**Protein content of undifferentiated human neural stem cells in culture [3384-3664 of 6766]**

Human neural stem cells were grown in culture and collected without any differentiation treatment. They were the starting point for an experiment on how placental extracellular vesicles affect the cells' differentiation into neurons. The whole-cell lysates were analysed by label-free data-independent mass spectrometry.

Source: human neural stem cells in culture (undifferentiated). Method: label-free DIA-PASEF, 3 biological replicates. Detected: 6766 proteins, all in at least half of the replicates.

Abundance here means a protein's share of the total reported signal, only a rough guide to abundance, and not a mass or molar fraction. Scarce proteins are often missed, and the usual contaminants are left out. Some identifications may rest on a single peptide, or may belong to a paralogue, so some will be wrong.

gene	accession	protein	share (ppm)	seen in
SPDL1	Q96EA4	Protein Spindly	32	3/3
UAP1	Q16222	UDP-N-acetylhexosamine pyrophosphorylase	32	3/3
NECAP1	Q8NC96	Adaptin ear-binding coat-associated protein 1	32	3/3
DNAJB12	Q9NXW2	DnaJ homolog subfamily B member 12	32	3/3
AFAP1	Q8N556	Actin filament-associated protein 1	32	3/3
KAT8	Q9H7Z6	Histone acetyltransferase KAT8	32	3/3
PAXBP1	Q9Y5B6	PAX3- and PAX7-binding protein 1	32	3/3
SLC27A1	Q6PCB7	Long-chain fatty acid transport protein 1	32	3/3
NUMBL	Q9Y6R0	Numb-like protein	32	3/3
TAF7	Q15545	Transcription initiation factor TFIID subunit 7	32	3/3
NECTIN1	Q15223	Nectin-1	32	3/3
EDEM3	Q9BZQ6	ER degradation-enhancing alpha-mannosidase-like protein 3	32	3/3
PPP6C	O00743	Serine/threonine-protein phosphatase 6 catalytic subunit	32	3/3
PHAX	Q9H814	Phosphorylated adapter RNA export protein	32	3/3
PRPH	P41219	Peripherin	32	3/3
MSH3	P20585	DNA mismatch repair protein Msh3	32	3/3
NMD3	Q96D46	60S ribosomal export protein NMD3	32	3/3
OGFOD1	Q8N543	Prolyl 3-hydroxylase OGFOD1	32	3/3
FBXO38	Q6PIJ6	F-box only protein 38	32	3/3
PTPN13	Q12923	Tyrosine-protein phosphatase non-receptor type 13	32	3/3
APPL1	Q9UKG1	DCC-interacting protein 13-alpha	32	3/3
ARFGEF1	Q9Y6D6	Brefeldin A-inhibited guanine nucleotide-exchange protein 1	32	3/3
DCLK2	Q8N568	Serine/threonine-protein kinase DCLK2	32	3/3
ABRAXAS2	Q15018	BRISC complex subunit Abraxas 2	32	3/3
GRIPAP1	Q4V328	GRIP1-associated protein 1	32	3/3
NUDT2	P50583	Bis(5'-nucleosyl)-tetraphosphatase [asymmetrical]	31	3/3
TOM1	O60784	Target of Myb1 membrane trafficking protein	31	3/3
UBAC2	Q8NBM4	Ubiquitin-associated domain-containing protein 2	31	3/3
STEEP1	Q9H5V9	STING ER exit protein	31	3/3
RDH14	Q9HBH5	Retinol dehydrogenase 14	31	3/3
EIPR1	Q53HC9	EARP and GARP complex-interacting protein 1	31	3/3
PALS2	Q9NZW5	Protein PALS2	31	3/3
CHMP5	Q9NZZ3	Charged multivesicular body protein 5	31	3/3
HAX1	O00165	HCLS1-associated protein X-1	31	3/3
PNMA1	Q8ND90	Paraneoplastic antigen Ma1	31	3/3
WFIKKN2	Q8TEU8	WAP, Kazal, immunoglobulin, Kunitz and NTR domain-containing protein 2	31	2/3
TPP1	O14773	Tripeptidyl-peptidase 1	31	3/3
ASCC1	Q8N9N2	Activating signal cointegrator 1 complex subunit 1	31	3/3
P3H4	Q92791	Endoplasmic reticulum protein SC65	31	3/3
EP300	Q09472	Histone acetyltransferase p300	31	3/3
BCKDHA	P12694	2-oxoisovalerate dehydrogenase subunit alpha, mitochondrial	31	3/3
NECAP2	Q9NVZ3	Adaptin ear-binding coat-associated protein 2	31	3/3
SLITRK2	Q9H156	SLIT and NTRK-like protein 2	31	3/3
TXN2	Q99757	Thioredoxin, mitochondrial	31	3/3
DNTTIP2	Q5QJE6	Deoxynucleotidyltransferase terminal-interacting protein 2	31	3/3
PANX1	Q96RD7	Pannexin-1	31	3/3
NSD3	Q9BZ95	Histone-lysine N-methyltransferase NSD3	31	3/3
EBF3	Q9H4W6	Transcription factor COE3	31	3/3
TGFB2	P61812	Transforming growth factor beta-2 proprotein	31	3/3
BRPF3	Q9ULD4	Bromodomain and PHD finger-containing protein 3	31	3/3
VPS4B	O75351	Vacuolar protein sorting-associated protein 4B	31	3/3
GEMIN4	P57678	Gem-associated protein 4	31	3/3
NEDD4L	Q96PU5	E3 ubiquitin-protein ligase NEDD4-like	31	3/3
ABCB7	O75027	Iron-sulfur clusters transporter ABCB7, mitochondrial	31	3/3
NDUFA11	Q86Y39	NADH dehydrogenase [ubiquinone] 1 alpha subcomplex subunit 11	31	3/3
ORC5	O43913	Origin recognition complex subunit 5	31	3/3
SKIC2	Q15477	Superkiller complex protein 2	31	3/3
KIF3A	Q9Y496	Kinesin-like protein KIF3A	31	3/3
NRP2	O60462	Neuropilin-2	31	3/3
SNAP23	O00161	Synaptosomal-associated protein 23	31	3/3
GPAT4	Q86UL3	Glycerol-3-phosphate acyltransferase 4	31	3/3
MPHOSPH10	O00566	U3 small nucleolar ribonucleoprotein protein MPP10	31	3/3
SLC44A2	Q8IWA5	Choline transporter-like protein 2	31	3/3
MED1	Q15648	Mediator of RNA polymerase II transcription subunit 1	31	3/3
C11orf54	Q9H0W9	Ester hydrolase C11orf54	31	3/3
PDE6D	O43924	Retinal rod rhodopsin-sensitive cGMP 3',5'-cyclic phosphodiesterase subunit delta	31	3/3
DNAJC2	Q99543	DnaJ homolog subfamily C member 2	31	3/3
RPAP3	Q9H6T3	RNA polymerase II-associated protein 3	31	3/3
MCCC2	Q9HCC0	Methylcrotonoyl-CoA carboxylase beta chain, mitochondrial	31	3/3
EPM2AIP1	Q7L775	EPM2A-interacting protein 1	31	3/3
GATC	O43716	Glutamyl-tRNA(Gln) amidotransferase subunit C, mitochondrial	31	3/3
SRBD1	Q8N5C6	S1 RNA-binding domain-containing protein 1	31	3/3
FASTKD2	Q9NYY8	FAST kinase domain-containing protein 2, mitochondrial	31	3/3
TRUB1	Q8WWH5	Pseudouridylate synthase TRUB1	31	3/3
LRIG1	Q96JA1	Leucine-rich repeats and immunoglobulin-like domains protein 1	31	3/3
P3H2	Q8IVL5	Prolyl 3-hydroxylase 2	31	3/3
PAWR	Q96IZ0	PRKC apoptosis WT1 regulator protein	31	3/3
LRRFIP1	Q32MZ4	Leucine-rich repeat flightless-interacting protein 1	31	3/3
MFGE8	Q08431	Lactadherin	31	3/3
TRAF6	Q9Y4K3	TNF receptor-associated factor 6	31	3/3
ANK2	Q01484	Ankyrin-2	31	3/3
RAB8A	P61006	Ras-related protein Rab-8A	31	3/3
FIS1	Q9Y3D6	Mitochondrial fission 1 protein	31	3/3
AP2S1	P53680	AP-2 complex subunit sigma	31	3/3
CCN1	O00622	CCN family member 1	31	3/3
CBX8	Q9HC52	Chromobox protein homolog 8	31	3/3
PRR36	Q9H6K5	Proline-rich protein 36	31	3/3
RAB33A	Q14088	Ras-related protein Rab-33A	31	3/3
CNN1	P51911	Calponin-1	31	3/3
RWDD4	Q6NW29	RWD domain-containing protein 4	31	3/3
MRPS18B	Q9Y676	Small ribosomal subunit protein mS40	31	3/3
EIF2AK2	P19525	Interferon-induced, double-stranded RNA-activated protein kinase	31	3/3
PDCL	Q13371	Phosducin-like protein	31	3/3
SAAL1	Q96ER3	Protein SAAL1	31	3/3
DENND2A	Q9ULE3	DENN domain-containing protein 2A	31	3/3
GNB4	Q9HAV0	Guanine nucleotide-binding protein subunit beta-4	31	3/3
FKBP14	Q9NWM8	Peptidyl-prolyl cis-trans isomerase FKBP14	31	3/3
PTPN12	Q05209	Tyrosine-protein phosphatase non-receptor type 12	31	3/3
PAXX	Q9BUH6	Protein PAXX	30	3/3
CLN5	O75503	Bis(monoacylglycero)phosphate synthase CLN5	30	3/3
EP400	Q96L91	E1A-binding protein p400	30	3/3
SCO1	O75880	Protein SCO1 homolog, mitochondrial	30	3/3
GLIPR2	Q9H4G4	Golgi-associated plant pathogenesis-related protein 1	30	3/3
VAC14	Q08AM6	Protein VAC14 homolog	30	3/3
SPC24	Q8NBT2	Kinetochore protein Spc24	30	3/3
ZFHX4	Q86UP3	Zinc finger homeobox protein 4	30	3/3
EFS	O43281	Embryonal Fyn-associated substrate	30	3/3
PLA2G15	Q8NCC3	Lysosomal phospholipase A and acyltransferase	30	3/3
MAP6	Q96JE9	Microtubule-associated protein 6	30	3/3
NT5C3B	Q969T7	7-methylguanosine phosphate-specific 5'-nucleotidase	30	3/3
CMTR1	Q8N1G2	Cap-specific mRNA (nucleoside-2'-O-)-methyltransferase 1	30	3/3
CHD1L	Q86WJ1	Chromodomain-helicase-DNA-binding protein 1-like	30	3/3
DAPK1	P53355	Death-associated protein kinase 1	30	3/3
NMNAT1	Q9HAN9	Nicotinamide/nicotinic acid mononucleotide adenylyltransferase 1	30	3/3
CALB1	P05937	Calbindin	30	3/3
COA6	Q5JTJ3	Cytochrome c oxidase assembly factor 6 homolog	30	3/3
FBXL12	Q9NXK8	F-box/LRR-repeat protein 12	30	3/3
HIP1R	O75146	Huntingtin-interacting protein 1-related protein	30	3/3
MAN1A2	O60476	Mannosyl-oligosaccharide 1,2-alpha-mannosidase IB	30	3/3
DNPH1	O43598	5-hydroxymethyl-dUMP N-hydrolase	30	3/3
STON1	Q9Y6Q2	Stonin-1	30	3/3
MGST3	O14880	Glutathione S-transferase 3, mitochondrial	30	3/3
PLK1	P53350	Serine/threonine-protein kinase PLK1	30	3/3
TBCE	Q15813	Tubulin-specific chaperone E	30	3/3
SPATA33	Q96N06	Spermatogenesis-associated protein 33	30	3/3
RRP7A	Q9Y3A4	Ribosomal RNA-processing protein 7 homolog A	30	3/3
DPY19L4	Q7Z388	Probable C-mannosyltransferase DPY19L4	30	3/3
GLT8D1	Q68CQ7	Glycosyltransferase 8 domain-containing protein 1	30	3/3
POLR1B	Q9H9Y6	DNA-directed RNA polymerase I subunit RPA2	30	3/3
UTP15	Q8TED0	U3 small nucleolar RNA-associated protein 15 homolog	30	3/3
SUPV3L1	Q8IYB8	ATP-dependent RNA helicase SUPV3L1, mitochondrial	30	3/3
COG7	P83436	Conserved oligomeric Golgi complex subunit 7	30	3/3
PIAS4	Q8N2W9	E3 SUMO-protein ligase PIAS4	30	3/3
DHX38	Q92620	Pre-mRNA-splicing factor ATP-dependent RNA helicase PRP16	30	3/3
RRP15	Q9Y3B9	RRP15-like protein	30	3/3
RABEP1	Q15276	Rab GTPase-binding effector protein 1	30	3/3
UBXN4	Q92575	UBX domain-containing protein 4	30	3/3
LIN28B	Q6ZN17	Protein lin-28 homolog B	30	3/3
SDK2	Q58EX2	Protein sidekick-2	30	3/3
FAM98A	Q8NCA5	Protein FAM98A	30	3/3
TEX264	Q9Y6I9	Testis-expressed protein 264	30	3/3
MGME1	Q9BQP7	Mitochondrial genome maintenance exonuclease 1	30	3/3
DNASE2	O00115	Deoxyribonuclease-2-alpha	30	3/3
DST	Q03001	Dystonin	30	3/3
CDC23	Q9UJX2	Cell division cycle protein 23 homolog	30	3/3
CLGN	O14967	Calmegin	30	3/3
CLIP1	P30622	CAP-Gly domain-containing linker protein 1	30	3/3
RABL2A/RABL2B	Q9UBK7	Rab-like protein 2A	30	3/3
TMTC3	Q6ZXV5	Protein O-mannosyl-transferase TMTC3	30	3/3
SETD3	Q86TU7	Actin-histidine N-methyltransferase	30	3/3
PLEKHA5	Q9HAU0	Pleckstrin homology domain-containing family A member 5	30	3/3
KIAA2013	Q8IYS2	Uncharacterized protein KIAA2013	30	3/3
FMC1	Q96HJ9	Protein FMC1 homolog	30	3/3
THUMPD3	Q9BV44	tRNA (guanine(6)-N(2))-methyltransferase THUMP3	30	3/3
FGFR1	P11362	Fibroblast growth factor receptor 1	30	3/3
ALKBH5	Q6P6C2	RNA demethylase ALKBH5	30	3/3
PRKAR2B	P31323	cAMP-dependent protein kinase type II-beta regulatory subunit	30	3/3
B4GAT1	O43505	Beta-1,4-glucuronyltransferase 1	30	3/3
POLR1E	Q9GZS1	DNA-directed RNA polymerase I subunit RPA49	30	3/3
ELP2	Q6IA86	Elongator complex protein 2	30	3/3
MT-ND5	P03915	NADH-ubiquinone oxidoreductase chain 5	30	3/3
SPG21	Q9NZD8	Maspardin	30	3/3
ERAL1	O75616	GTPase Era, mitochondrial	30	3/3
FAM114A2	Q9NRY5	Protein FAM114A2	30	3/3
URI1	O94763	Unconventional prefoldin RPB5 interactor 1	30	3/3
NAXE	Q8NCW5	NAD(P)H-hydrate epimerase	30	3/3
POLB	P06746	DNA polymerase beta	30	3/3
PEX11B	O96011	Peroxisomal membrane protein 11B	30	3/3
ZNF48	Q96MX3	Zinc finger protein 48	30	3/3
SLC25A17	O43808	Peroxisomal membrane protein PMP34	30	3/3
PPIP5K2	O43314	Inositol hexakisphosphate and diphosphoinositol-pentakisphosphate kinase 2	30	3/3
MEN1	O00255	Menin	30	3/3
CWC22	Q9HCG8	Pre-mRNA-splicing factor CWC22 homolog	30	3/3
MTX3	Q5HYI7	Metaxin-3	30	3/3
CTSC	P53634	Dipeptidyl peptidase 1	29	3/3
YTHDF1	Q9BYJ9	YTH domain-containing family protein 1	29	3/3
TGFB1I1	O43294	Transforming growth factor beta-1-induced transcript 1 protein	29	3/3
RDH13	Q8NBN7	Retinol dehydrogenase 13	29	2/3
IFITM3	Q01628	Interferon-induced transmembrane protein 3	29	3/3
THOC7	Q6I9Y2	THO complex subunit 7	29	3/3
AP1S1	P61966	AP-1 complex subunit sigma-1A	29	3/3
COG5	Q9UP83	Conserved oligomeric Golgi complex subunit 5	29	3/3
MED30	Q96HR3	Mediator of RNA polymerase II transcription subunit 30	29	3/3
RBM28	Q9NW13	RNA-binding protein 28	29	3/3
PPAN	Q9NQ55	Suppressor of SWI4 1 homolog	29	3/3
CDK4	P11802	Cyclin-dependent kinase 4	29	3/3
TUBGCP3	Q96CW5	Gamma-tubulin complex component 3	29	3/3
QPRT	Q15274	Nicotinate-nucleotide pyrophosphorylase [carboxylating]	29	3/3
HLA-C	P10321	HLA class I histocompatibility antigen, C alpha chain	29	3/3
KNTC1	P50748	Kinetochore-associated protein 1	29	3/3
RBM33	Q96EV2	RNA-binding protein 33	29	3/3
PWP1	Q13610	Periodic tryptophan protein 1 homolog	29	3/3
MYO1C	O00159	Unconventional myosin-Ic	29	3/3
MED10	Q9BTT4	Mediator of RNA polymerase II transcription subunit 10	29	3/3
EXOC2	Q96KP1	Exocyst complex component 2	29	3/3
EHMT1	Q9H9B1	Histone-lysine N-methyltransferase EHMT1	29	3/3
EXOC3	O60645	Exocyst complex component 3	29	3/3
MAIP1	Q8WWC4	m-AAA protease-interacting protein 1, mitochondrial	29	3/3
ZFHX3	Q15911	Zinc finger homeobox protein 3	29	3/3
DNMT3B	Q9UBC3	DNA (cytosine-5)-methyltransferase 3B	29	3/3
ACO1	P21399	Cytoplasmic aconitate hydratase	29	3/3
YTHDC2	Q9H6S0	3'-5' RNA helicase YTHDC2	29	3/3
SUN1	O94901	SUN domain-containing protein 1	29	3/3
BPHL	Q86WA6	Serine hydrolase BPHL	29	3/3
BCL9	O00512	B-cell CLL/lymphoma 9 protein	29	3/3
ATPAF1	Q5TC12	ATP synthase mitochondrial F1 complex assembly factor 1	29	3/3
INTS5	Q6P9B9	Integrator complex subunit 5	29	3/3
RAB30	Q15771	Ras-related protein Rab-30	29	3/3
GSK3A	P49840	Glycogen synthase kinase-3 alpha	29	3/3
HEXIM1	O94992	Protein HEXIM1	29	3/3
COX15	Q7KZN9	Heme A synthase COX15	29	3/3
FAM120A	Q9NZB2	Constitutive coactivator of PPAR-gamma-like protein 1	29	3/3
MMS19	Q96T76	MMS19 nucleotide excision repair protein homolog	29	3/3
CEP135	Q66GS9	Centrosomal protein of 135 kDa	29	3/3
CD46	P15529	Membrane cofactor protein	29	3/3
MMTAG2	Q9BU76	Multiple myeloma tumor-associated protein 2	29	3/3
MRPS25	P82663	Small ribosomal subunit protein mS25	29	3/3
TIMM21	Q9BVV7	Mitochondrial import inner membrane translocase subunit Tim21	29	3/3
TAB1	Q15750	TGF-beta-activated kinase 1 and MAP3K7-binding protein 1	29	3/3
POLR1F	Q3B726	DNA-directed RNA polymerase I subunit RPA43	29	3/3
CKAP2	Q8WWK9	Cytoskeleton-associated protein 2	29	3/3
PET100	P0DJ07	Protein PET100 homolog, mitochondrial	29	3/3
FHIP2A	Q5W0V3	FHF complex subunit HOOK interacting protein 2A	29	3/3
NUDT4	Q9NZJ9	Diphosphoinositol polyphosphate phosphohydrolase 2	29	3/3
ZNF24	P17028	Zinc finger protein 24	29	3/3
HEBP1	Q9NRV9	Heme-binding protein 1	29	3/3
GMPR2	Q9P2T1	GMP reductase 2	29	3/3
EIF2AK3	Q9NZJ5	Eukaryotic translation initiation factor 2-alpha kinase 3	29	3/3
MEMO1	Q9Y316	Protein MEMO1	29	3/3
CHID1	Q9BWS9	Chitinase domain-containing protein 1	29	3/3
DGCR8	Q8WYQ5	Microprocessor complex subunit DGCR8	29	3/3
IQGAP3	Q86VI3	Ras GTPase-activating-like protein IQGAP3	29	3/3
THG1L	Q9NWX6	Probable tRNA(His) guanylyltransferase	29	3/3
KIF5A	Q12840	Kinesin heavy chain isoform 5A	29	3/3
MRPL57	Q9BQC6	Large ribosomal subunit protein mL63	29	3/3
ITPK1	Q13572	Inositol-tetrakisphosphate 1-kinase	29	3/3
BAZ2A	Q9UIF9	Bromodomain adjacent to zinc finger domain protein 2A	29	3/3
GPC1	P35052	Glypican-1	29	3/3
GTF2E1	P29083	General transcription factor IIE subunit 1	29	3/3
MPC2	O95563	Mitochondrial pyruvate carrier 2	29	3/3
PAK4	O96013	Serine/threonine-protein kinase PAK 4	29	3/3
RAB6B	Q9NRW1	Ras-related protein Rab-6B	29	3/3
SEPTIN5	Q99719	Septin-5	29	3/3
ZNF423	Q2M1K9	Zinc finger protein 423	29	3/3
UBE2L6	O14933	Ubiquitin/ISG15-conjugating enzyme E2 L6	29	3/3
CHRAC1	Q9NRG0	Chromatin accessibility complex protein 1	29	3/3
TENM3	Q9P273	Teneurin-3	29	3/3
RALGAPB	Q86X10	Ral GTPase-activating protein subunit beta	29	3/3
ADAM17	P78536	Disintegrin and metalloproteinase domain-containing protein 17	29	3/3
BCKDK	O14874	Branched-chain alpha-ketoacid dehydrogenase kinase	29	3/3
ARIH1	Q9Y4X5	E3 ubiquitin-protein ligase ARIH1	29	3/3
AKR1C3	P42330	Aldo-keto reductase family 1 member C3	29	3/3
MAPRE2	Q15555	Microtubule-associated protein RP/EB family member 2	29	3/3
SYT2	Q8N9I0	Synaptotagmin-2	29	3/3
TAF6	P49848	Transcription initiation factor TFIID subunit 6	29	3/3
WASF1	Q92558	Actin-binding protein WASF1	29	3/3
TP53I11	O14683	Tumor protein p53-inducible protein 11	29	3/3
COL11A1	P12107	Collagen alpha-1(XI) chain	29	3/3
SOAT1	P35610	Sterol O-acyltransferase 1	29	3/3
IDH3B	O43837	Isocitrate dehydrogenase [NAD] subunit beta, mitochondrial	29	3/3
RARS2	Q5T160	Probable arginine--tRNA ligase, mitochondrial	29	3/3
TTI1	O43156	TELO2-interacting protein 1 homolog	29	3/3
RRM2B	Q7LG56	Ribonucleoside-diphosphate reductase subunit M2 B	29	3/3
YIF1B	Q5BJH7	Protein YIF1B	29	3/3
FBXL18	Q96ME1	F-box/LRR-repeat protein 18	29	3/3
MTG1	Q9BT17	Mitochondrial ribosome-associated GTPase 1	29	3/3
RABGGTA	Q92696	Geranylgeranyl transferase type-2 subunit alpha	29	3/3
SMG8	Q8ND04	Nonsense-mediated mRNA decay factor SMG8	29	3/3
INCENP	Q9NQS7	Inner centromere protein	29	3/3
SMYD5	Q6GMV2	Protein-lysine N-trimethyltransferase SMYD5	28	3/3
MRPL35	Q9NZE8	Large ribosomal subunit protein bL35m	28	3/3
NME7	Q9Y5B8	Nucleoside diphosphate kinase homolog 7	28	3/3
ITM2C	Q9NQX7	Integral membrane protein 2C	28	3/3
ZNF516	Q92618	Zinc finger protein 516	28	3/3
ZEB2	O60315	Zinc finger E-box-binding homeobox 2	28	3/3
SLC25A20	O43772	Mitochondrial carnitine/acylcarnitine carrier protein	28	3/3
DDI2	Q5TDH0	Protein DDI1 homolog 2	28	3/3
DHX29	Q7Z478	ATP-dependent RNA helicase DHX29	28	3/3
ATG9A	Q7Z3C6	Autophagy-related protein 9A	28	3/3
RERE	Q9P2R6	Arginine-glutamic acid dipeptide repeats protein	28	3/3
XRCC4	Q13426	DNA repair protein XRCC4	28	3/3